SART3 RRM domain-containing protein, Felis catus

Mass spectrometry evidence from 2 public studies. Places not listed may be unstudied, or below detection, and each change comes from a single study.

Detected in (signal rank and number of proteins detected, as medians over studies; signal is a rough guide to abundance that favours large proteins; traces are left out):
* renal medulla | no. 1200 of 2400 (1 study)
* renal cortex | no. 1500 of 2600 (1 study)
* oocytes | no. 1700 of 3200 (1 study)